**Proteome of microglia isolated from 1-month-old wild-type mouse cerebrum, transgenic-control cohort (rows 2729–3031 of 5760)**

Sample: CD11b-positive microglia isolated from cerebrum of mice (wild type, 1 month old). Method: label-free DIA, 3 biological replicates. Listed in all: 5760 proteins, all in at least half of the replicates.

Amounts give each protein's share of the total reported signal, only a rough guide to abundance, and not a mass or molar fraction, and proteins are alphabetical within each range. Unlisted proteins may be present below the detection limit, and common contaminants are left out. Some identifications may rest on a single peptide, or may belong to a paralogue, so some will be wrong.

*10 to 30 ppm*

| gene | accession | protein name |
| --- | --- | --- |
| Abca1 | P41233 | Phospholipid-transporting ATPase ABCA1 |
| Abcd1 | P48410 | ATP-binding cassette sub-family D member 1 |
| Abi2 | P62484 | Abl interactor 2 |
| Acad10 | Q8K370 | Acyl-CoA dehydrogenase family member 10 |
| Acat2 | Q8CAY6 | Acetyl-CoA acetyltransferase, cytosolic |
| Actr3b | Q641P0 | Actin-related protein 3B |
| Adam15 | O88839 | Disintegrin and metalloproteinase domain-containing protein 15 |
| Adgrg1 | Q8K209 | Adhesion G-protein coupled receptor G1 |
| Agtrap | Q9WVK0 | Type-1 angiotensin II receptor-associated protein |
| Akt1s1 | Q9D1F4 | Proline-rich AKT1 substrate 1 |
| Alg11 | Q3TZM9 | GDP-Man:Man(3)GlcNAc(2)-PP-Dol alpha-1,2-mannosyltransferase |
| Ano10 | Q8BH79 | Anoctamin-10 |
| Appl2 | Q8K3G9 | DCC-interacting protein 13-beta |
| Araf | P04627 | Serine/threonine-protein kinase A-Raf |
| Arfgap2 | Q99K28 | ADP-ribosylation factor GTPase-activating protein 2 |
| Arhgap12 | Q8C0D4 | Rho GTPase-activating protein 12 |
| Asrgl1 | Q8C0M9 | Isoaspartyl peptidase/L-asparaginase |
| Atg13 | Q91YI1 | Autophagy-related protein 13 |
| Atg5 | Q99J83 | Autophagy protein 5 |
| Atp9b | P98195 | Probable phospholipid-transporting ATPase IIB |
| Bank1 | Q80VH0 | B-cell scaffold protein with ankyrin repeats |
| Bcl10 | Q9Z0H7 | B-cell lymphoma/leukemia 10 |
| Borcs5 | Q9D920 | BLOC-1-related complex subunit 5 |
| Bri3bp | Q8BXV2 | BRI3-binding protein |
| Cactin | Q9CS00 | Splicing factor Cactin |
| Camk1d | Q8BW96 | Calcium/calmodulin-dependent protein kinase type 1D |
| Camk2g | Q923T9 | Calcium/calmodulin-dependent protein kinase type II subunit gamma |
| Camp | P51437 | Cathelicidin antimicrobial peptide |
| Carhsp1 | Q9CR86 | Calcium-regulated heat stable protein 1 |
| Carm1 | Q9WVG6 | Histone-arginine methyltransferase CARM1 |
| Cask | O70589 | Peripheral plasma membrane protein CASK |
| Cbfb | Q08024 | Core-binding factor subunit beta |
| Cc2d1b | Q8BRN9 | Coiled-coil and C2 domain-containing protein 1B |
| Ccar1 | Q8CH18 | Cell division cycle and apoptosis regulator protein 1 |
| Ccdc12 | Q8R344 | Coiled-coil domain-containing protein 12 |
| Ccdc88b | Q4QRL3 | Coiled-coil domain-containing protein 88B |
| Ccdc88c | Q6VGS5 | Protein Daple |
| Ccny | Q8BGU5 | Cyclin-Y |
| Cdc16 | Q8R349 | Cell division cycle protein 16 homolog |
| Cdkn1b | P46414 | Cyclin-dependent kinase inhibitor 1B |
| Cdkn2aip | Q8BI72 | CDKN2A-interacting protein |
| Cdkn2c | Q60772 | Cyclin-dependent kinase 4 inhibitor C |
| Cers2 | Q924Z4 | Ceramide synthase 2 |
| Chmp1b2 | Q9CQD4 | Charged multivesicular body protein 1B2 |
| Ciao3 | Q7TMW6 | Cytosolic iron-sulfur assembly component 3 |
| Clcc1 | Q99LI2 | Chloride channel CLIC-like protein 1 |
| Clec10a | P49300 | C-type lectin domain family 10 member A |
| Clic4 | Q9QYB1 | Chloride intracellular channel protein 4 |
| Cln5 | Q3UMW8 | Bis(monoacylglycero)phosphate synthase CLN5 |
| Clu | Q06890 | Clusterin |
| Cmklr1 | P97468 | Chemerin-like receptor 1 |
| Cmpk2 | Q3U5Q7 | UMP-CMP kinase 2, mitochondrial |
| Creb1 | Q01147 | Cyclic AMP-responsive element-binding protein 1 |
| Csnk1a1 | Q8BK63 | Casein kinase I isoform alpha |
| Cstf3 | Q99LI7 | Cleavage stimulation factor subunit 3 |
| Ctso | Q8BM88 | Cathepsin O |
| Cwf19l1 | Q8CI33 | CWF19-like protein 1 |
| Cwf19l2 | Q8BG79 | CWF19-like protein 2 |
| Cyp20a1 | Q8BKE6 | Cytochrome P450 20A1 |
| Ddx39a | Q8VDW0 | ATP-dependent RNA helicase DDX39A |
| Dis3 | Q9CSH3 | Exosome complex exonuclease RRP44 |
| Dnajc1 | Q61712 | DnaJ homolog subfamily C member 1 |
| Dnajc11 | Q5U458 | DnaJ homolog subfamily C member 11 |
| Dnajc24 | Q91ZF0 | DnaJ homolog subfamily C member 24 |
| Dpp9 | Q8BVG4 | Dipeptidyl peptidase 9 |
| Dynlt3 | P56387 | Dynein light chain Tctex-type 3 |
| Ecd | Q9CS74 | Protein ecdysoneless homolog |
| Edc4 | Q3UJB9 | Enhancer of mRNA-decapping protein 4 |
| Ehbp1l1 | Q99MS7 | EH domain-binding protein 1-like protein 1 |
| Eif1a | Q60872 | Eukaryotic translation initiation factor 1A |
| Elmod2 | Q8BGF6 | ELMO domain-containing protein 2 |
| Eml3 | Q8VC03 | Echinoderm microtubule-associated protein-like 3 |
| Entpd2 | O55026 | Ectonucleoside triphosphate diphosphohydrolase 2 |
| Epb41 | P48193 | Protein 4.1 |
| Epn3 | Q91W69 | Epsin-3 |
| Esyt2 | Q3TZZ7 | Extended synaptotagmin-2 |
| Fahd2a | Q3TC72 | Oxaloacetate tautomerase Fahd2a, mitochondrial |
| Fam136a | Q9CR98 | Protein FAM136A |
| Fam3c | Q91VU0 | Protein FAM3C |
| Fam76b | Q80XP8 | Protein FAM76B |
| Far1 | Q922J9 | Fatty acyl-CoA reductase 1 |
| Fbxo6 | Q9QZN4 | F-box only protein 6 |
| Fchsd2 | Q3USJ8 | F-BAR and double SH3 domains protein 2 |
| Fes | P16879 | Tyrosine-protein kinase Fes/Fps |
| Flad1 | Q8R123 | FAD synthase |
| Fmo5 | P97872 | Flavin-containing monooxygenase 5 |
| Fndc3a | Q8BX90 | Fibronectin type-III domain-containing protein 3A |
| Frmd8 | Q3UFK8 | FERM domain-containing protein 8 |
| Fxr1 | Q61584 | RNA-binding protein FXR1 |
| Fxyd1 | Q9Z239 | Phospholemman |
| G3bp2 | P97379 | Ras GTPase-activating protein-binding protein 2 |
| G6pc3 | Q6NSQ9 | Glucose-6-phosphatase 3 |
| Gab2 | Q9Z1S8 | GRB2-associated-binding protein 2 |
| Gamt | O35969 | Guanidinoacetate N-methyltransferase |
| Gbp3 | Q61107 | Guanylate-binding protein 3 |
| Gcsh | Q91WK5 | Glycine cleavage system H protein, mitochondrial |
| Gfm1 | Q8K0D5 | Elongation factor G, mitochondrial |
| Gga1 | Q8R0H9 | ADP-ribosylation factor-binding protein GGA1 |
| Glrx5 | Q80Y14 | Glutaredoxin-related protein 5, mitochondrial |
| Gmds | Q8K0C9 | GDP-mannose 4,6 dehydratase |
| Gmeb1 | Q9JL60 | Glucocorticoid modulatory element-binding protein 1 |
| Gna12 | P27600 | Guanine nucleotide-binding protein subunit alpha-12 |
| Gnaz | O70443 | Guanine nucleotide-binding protein G(z) subunit alpha |
| Golga7 | Q91W53 | Golgin subfamily A member 7 |
| Golph3 | Q9CRA5 | Golgi phosphoprotein 3 |
| Gripap1 | Q8VD04 | GRIP1-associated protein 1 |
| Gsn | P13020 | Gelsolin |
| Guk1 | Q64520 | Guanylate kinase |
| Hddc2 | Q3SXD3 | 5'-deoxynucleotidase HDDC2 |
| Heatr5b | Q8C547 | HEAT repeat-containing protein 5B |
| Hebp1 | Q9R257 | Heme-binding protein 1 |
| Hmbs | P22907 | Porphobilinogen deaminase |
| Hmox1 | P14901 | Heme oxygenase 1 |
| Hook3 | Q8BUK6 | Protein Hook homolog 3 |
| Hsbp1 | Q9CQZ1 | Heat shock factor-binding protein 1 |
| Hspa14 | Q99M31 | Heat shock 70 kDa protein 14 |
| Huwe1 | Q7TMY8 | E3 ubiquitin-protein ligase HUWE1 |
| Idi1 | P58044 | Isopentenyl-diphosphate Delta-isomerase 1 |
| Ifitm3 | Q9CQW9 | Interferon-induced transmembrane protein 3 |
| Inpp1 | P49442 | Inositol polyphosphate 1-phosphatase |
| Inpp5f | Q8CDA1 | Phosphatidylinositide phosphatase SAC2 |
| Irak4 | Q8R4K2 | Interleukin-1 receptor-associated kinase 4 |
| Irgm1 | Q60766 | Immunity-related GTPase family M protein 1 |
| Isca2 | Q9DCB8 | Iron-sulfur cluster assembly 2 homolog, mitochondrial |
| Iscu | Q9D7P6 | Iron-sulfur cluster assembly enzyme ISCU |
| Itm2c | Q91VK4 | Integral membrane protein 2C |
| Jpt1 | P97825 | Jupiter microtubule associated homolog 1 |
| Kif2a | P28740 | Kinesin-like protein KIF2A |
| Lacc1 | Q8BZT9 | Purine nucleoside phosphorylase LACC1 |
| Larp1 | Q6ZQ58 | La-related protein 1 |
| Lcn2 | P11672 | Neutrophil gelatinase-associated lipocalin |
| Lin7a | Q8JZS0 | Protein lin-7 homolog A |
| Lman2l | P59481 | VIP36-like protein |
| Lmnb2 | P21619 | Lamin-B2 |
| Lsm14a | Q8K2F8 | Protein LSM14 homolog A |
| Lyz2 | P08905 | Lysozyme C-2 |
| Macrod1 | Q922B1 | ADP-ribose glycohydrolase MACROD1 |
| Mag | P20917 | Myelin-associated glycoprotein |
| Maip1 | Q8BHE8 | m-AAA protease-interacting protein 1, mitochondrial |
| Malt1 | Q2TBA3 | Mucosa-associated lymphoid tissue lymphoma translocation protein 1 homolog |
| Map1b | P14873 | Microtubule-associated protein 1B |
| Mapkapk2 | P49138 | MAP kinase-activated protein kinase 2 |
| Mark2 | Q05512 | Serine/threonine-protein kinase MARK2 |
| Mark3 | Q03141 | MAP/microtubule affinity-regulating kinase 3 |
| Mccc1 | Q99MR8 | Methylcrotonoyl-CoA carboxylase subunit alpha, mitochondrial |
| Mcm6 | P97311 | DNA replication licensing factor MCM6 |
| Mcrip1 | Q3UGS4 | Mapk-regulated corepressor-interacting protein 1 |
| Mecr | Q9DCS3 | Enoyl-[acyl-carrier-protein] reductase, mitochondrial |
| Memo1 | Q91VH6 | Protein MEMO1 |
| Mfn2 | Q80U63 | Mitofusin-2 |
| Mgst1 | Q91VS7 | Microsomal glutathione S-transferase 1 |
| Mia3 | Q8BI84 | Transport and Golgi organization protein 1 homolog |
| Mical1 | Q8VDP3 | [F-actin]-monooxygenase MICAL1 |
| Mindy2 | Q6PDI6 | Ubiquitin carboxyl-terminal hydrolase MINDY-2 |
| Mri1 | Q9CQT1 | Methylthioribose-1-phosphate isomerase |
| Mrpl32 | Q9DCI9 | Large ribosomal subunit protein bL32m |
| Mrpl44 | Q9CY73 | Large ribosomal subunit protein mL44 |
| Mtfr1l | Q9CWE0 | Mitochondrial fission regulator 1-like |
| Mtmr2 | Q9Z2D1 | Phosphatidylinositol-3,5-bisphosphate 3-phosphatase MTMR2 |
| Myo9b | Q9QY06 | Unconventional myosin-IXb |
| Myof | Q69ZN7 | Myoferlin |
| Naprt | Q8CC86 | Nicotinate phosphoribosyltransferase |
| Nceh1 | Q8BLF1 | Neutral cholesterol ester hydrolase 1 |
| Ndufa11 | Q9D8B4 | NADH dehydrogenase [ubiquinone] 1 alpha subcomplex subunit 11 |
| Ndufaf2 | Q59J78 | NADH dehydrogenase [ubiquinone] 1 alpha subcomplex assembly factor 2 |
| Ndufaf5 | A2APY7 | Arginine-hydroxylase NDUFAF5, mitochondrial |
| Nelfcd | Q922L6 | Negative elongation factor D |
| Nenf | Q9CQ45 | Neudesin |
| Nf1 | Q04690 | Neurofibromin |
| Nfatc1 | O88942 | Nuclear factor of activated T-cells, cytoplasmic 1 |
| Nfyb | P63139 | Nuclear transcription factor Y subunit beta |
| Nipsnap1 | O55125 | Protein NipSnap homolog 1 |
| Nt5dc3 | Q3UHB1 | 5'-nucleotidase domain-containing protein 3 |
| Nub1 | P54729 | NEDD8 ultimate buster 1 |
| Nubp1 | Q9R060 | Cytosolic Fe-S cluster assembly factor NUBP1 |
| Nucb2 | P81117 | Nucleobindin-2 |
| Nudt18 | Q3U2V3 | 8-oxo-dGDP phosphatase NUDT18 |
| Nup210 | Q9QY81 | Nuclear pore membrane glycoprotein 210 |
| Nup88 | Q8CEC0 | Nuclear pore complex protein Nup88 |
| Oard1 | Q8R5F3 | ADP-ribose glycohydrolase OARD1 |
| Olfml3 | Q8BK62 | Olfactomedin-like protein 3 |
| Oplah | Q8K010 | 5-oxoprolinase |
| Orai1 | Q8BWG9 | Calcium release-activated calcium channel protein 1 |
| Oxr1 | Q4KMM3 | Oxidation resistance protein 1 |
| Pde4dip | Q80YT7 | Myomegalin |
| Pgm2l1 | Q8CAA7 | Glucose 1,6-bisphosphate synthase |
| Phkb | Q7TSH2 | Phosphorylase b kinase regulatory subunit beta |
| Pik3c3 | Q6PF93 | Phosphatidylinositol 3-kinase catalytic subunit type 3 |
| Pik3r4 | Q8VD65 | Phosphoinositide 3-kinase regulatory subunit 4 |
| Pip4k2c | Q91XU3 | Phosphatidylinositol 5-phosphate 4-kinase type-2 gamma |
| Pip5k1c | O70161 | Phosphatidylinositol 4-phosphate 5-kinase type-1 gamma |
| Plec | Q9QXS1 | Plectin |
| Plekha2 | Q9ERS5 | Pleckstrin homology domain-containing family A member 2 |
| Plin3 | Q9DBG5 | Perilipin-3 |
| Pllp | Q9DCU2 | Plasmolipin |
| Pnpt1 | Q8K1R3 | Polyribonucleotide nucleotidyltransferase 1, mitochondrial |
| Polr2b | Q8CFI7 | DNA-directed RNA polymerase II subunit RPB2 |
| Polr2h | Q923G2 | DNA-directed RNA polymerases I, II, and III subunit RPABC3 |
| Ppig | A2AR02 | Peptidyl-prolyl cis-trans isomerase G |
| Ppm1b | P36993 | Protein phosphatase 1B |
| Ppme1 | Q8BVQ5 | Protein phosphatase methylesterase 1 |
| Ppp1r11 | Q8K1L5 | E3 ubiquitin-protein ligase PPP1R11 |
| Ppp4r1 | Q8K2V1 | Serine/threonine-protein phosphatase 4 regulatory subunit 1 |
| Ppt2 | O35448 | Lysosomal thioesterase PPT2 |
| Prkar2b | P31324 | cAMP-dependent protein kinase type II-beta regulatory subunit |
| Prkdc | P97313 | DNA-dependent protein kinase catalytic subunit |
| Prp4k | Q61136 | Serine/threonine-protein kinase PRP4 homolog |
| Prxl2b | Q9DB60 | Prostamide/prostaglandin F synthase |
| Pym1 | Q8CHP5 | Partner of Y14 and mago |
| Q80WR5 | Q80WR5 | UPF0688 protein C1orf174 homolog |
| Q8WUR0 | Q8WUR0 | Protein C19orf12 homolog |
| Rab3gap2 | Q8BMG7 | Rab3 GTPase-activating protein non-catalytic subunit |
| Rasa4 | Q6PFQ7 | Ras GTPase-activating protein 4 |
| Rbbp7 | Q60973 | Histone-binding protein RBBP7 |
| Rcn2 | Q8BP92 | Reticulocalbin-2 |
| Rdh11 | Q9QYF1 | Retinol dehydrogenase 11 |
| Rnasek | Q8K3C0 | Ribonuclease kappa |
| Rnf7 | Q9WTZ1 | RING-box protein 2 |
| Rpl29 | P47915 | Large ribosomal subunit protein eL29 |
| Rpl35a | O55142 | Large ribosomal subunit protein eL33 |
| Rps6ka4 | Q9Z2B9 | Ribosomal protein S6 kinase alpha-4 |
| Rras | P10833 | Ras-related protein R-Ras |
| RtcA | Q9D7H3 | RNA 3'-terminal phosphate cyclase |
| Rufy3 | Q9D394 | Protein RUFY3 |
| S100a6 | P14069 | Protein S100-A6 |
| Samsn1 | P57725 | SAM domain-containing protein SAMSN-1 |
| Sec63 | Q8VHE0 | Translocation protein SEC63 homolog |
| Seh1l | Q8R2U0 | Nucleoporin SEH1 |
| Senp8 | Q9D2Z4 | Sentrin-specific protease 8 |
| Sephs2 | P97364 | Selenide, water dikinase 2 |
| Serpini1 | O35684 | Neuroserpin |
| Sgpp1 | Q9JI99 | Sphingosine-1-phosphate phosphatase 1 |
| Sipa1l1 | Q8C0T5 | Signal-induced proliferation-associated 1-like protein 1 |
| Skic8 | Q9ERF3 | Superkiller complex protein 8 |
| Slc17a7 | Q3TXX4 | Vesicular glutamate transporter 1 |
| Slc29a1 | Q9JIM1 | Equilibrative nucleoside transporter 1 |
| Slc30a7 | Q9JKN1 | Zinc transporter 7 |
| Slc37a2 | Q9WU81 | Glucose-6-phosphate exchanger SLC37A2 |
| Slc38a7 | Q8BWH0 | Sodium-coupled neutral amino acid transporter 7 |
| Slc8a1 | P70414 | Sodium/calcium exchanger 1 |
| Smad2 | Q62432 | Mothers against decapentaplegic homolog 2 |
| Smpdl3a | P70158 | Cyclic GMP-AMP phosphodiesterase SMPDL3A |
| Sncb | Q91ZZ3 | Beta-synuclein |
| Snrk | Q8VDU5 | SNF-related serine/threonine-protein kinase |
| Snta1 | Q61234 | Alpha-1-syntrophin |
| Spag9 | Q58A65 | C-Jun-amino-terminal kinase-interacting protein 4 |
| Sphk2 | Q9JIA7 | Sphingosine kinase 2 |
| Spns1 | Q8R0G7 | Protein spinster homolog 1 |
| Spock2 | Q9ER58 | Testican-2 |
| Srd5a3 | Q9WUP4 | Polyprenal reductase |
| Srsf5 | O35326 | Serine/arginine-rich splicing factor 5 |
| St3gal6 | Q8VIB3 | Type 2 lactosamine alpha-2,3-sialyltransferase |
| Strip1 | Q8C079 | Striatin-interacting protein 1 |
| Strn | O55106 | Striatin |
| Stx16 | Q8BVI5 | Syntaxin-16 |
| Stx6 | Q9JKK1 | Syntaxin-6 |
| Susd3 | Q9D176 | Sushi domain-containing protein 3 |
| Synrg | Q5SV85 | Synergin gamma |
| Syvn1 | Q9DBY1 | E3 ubiquitin-protein ligase synoviolin |
| Tagln | P37804 | Transgelin |
| Tatdn1 | Q6P8M1 | Deoxyribonuclease TATDN1 |
| Tbl1xr1 | Q8BHJ5 | F-box-like/WD repeat-containing protein TBL1XR1 |
| Them4 | Q3UUI3 | Acyl-coenzyme A thioesterase THEM4 |
| Themis2 | Q91YX0 | Protein THEMIS2 |
| Thyn1 | Q91YJ3 | Thymocyte nuclear protein 1 |
| Timm23 | Q9WTQ8 | Mitochondrial import inner membrane translocase subunit Tim23 |
| Timm9 | Q9WV98 | Mitochondrial import inner membrane translocase subunit Tim9 |
| Tkfc | Q8VC30 | Triokinase/FMN cyclase |
| Tm9sf4 | Q8BH24 | Transmembrane 9 superfamily member 4 |
| Tmbim6 | Q9D2C7 | Bax inhibitor 1 |
| Tmem126a | Q9D8Y1 | Transmembrane protein 126A |
| Tmem214 | Q8BM55 | Transmembrane protein 214 |
| Tomm20 | Q9DCC8 | Mitochondrial import receptor subunit TOM20 homolog |
| Tor3a | Q9ER38 | Torsin-3A |
| Tprg1l | Q9DBS2 | Tumor protein p63-regulated gene 1-like protein |
| Tram1 | Q91V04 | Translocating chain-associated membrane protein 1 |
| Trappc9 | Q3U0M1 | Trafficking protein particle complex subunit 9 |
| Tspan7 | Q62283 | Tetraspanin-7 |
| Tspo | P50637 | Translocator protein |
| Tsr2 | Q8C8T8 | Pre-rRNA-processing protein TSR2 homolog |
| Txn2 | P97493 | Thioredoxin, mitochondrial |
| Txnl4a | P83877 | Thioredoxin-like protein 4A |
| Ubac2 | Q8R1K1 | Ubiquitin-associated domain-containing protein 2 |
| Ube2a | Q9Z255 | Ubiquitin-conjugating enzyme E2 A |
| Ube2f | Q9CY34 | NEDD8-conjugating enzyme UBE2F |
| Ube4a | E9Q735 | Ubiquitin conjugation factor E4 A |
| Ubl5 | Q9EPV8 | Ubiquitin-like protein 5 |
| Ubp1 | Q811S7 | Upstream-binding protein 1 |
| Ubxn6 | Q99PL6 | UBX domain-containing protein 6 |
| Umps | P13439 | Uridine 5'-monophosphate synthase |
| Uqcr11 | Q9CPX8 | Cytochrome b-c1 complex subunit 10 |
| Usp47 | Q8BY87 | Ubiquitin carboxyl-terminal hydrolase 47 |
| Vkorc1l1 | Q6TEK5 | Vitamin K epoxide reductase complex subunit 1-like protein 1 |
| Vps8 | Q0P5W1 | Vacuolar protein sorting-associated protein 8 homolog |
| Vrk2 | Q8BN21 | Serine/threonine-protein kinase VRK2 |
| Vsnl1 | P62761 | Visinin-like protein 1 |
| Vti1a | O89116 | Vesicle transport through interaction with t-SNAREs homolog 1A |
| Wasl | Q91YD9 | Actin nucleation-promoting factor WASL |
| Wbp11 | Q923D5 | WW domain-binding protein 11 |
| Wdr44 | Q6NVE8 | WD repeat-containing protein 44 |
| Wdr81 | Q5ND34 | WD repeat-containing protein 81 |
| Wdr91 | Q7TMQ7 | WD repeat-containing protein 91 |
| Zpr1 | Q62384 | Zinc finger protein ZPR1 |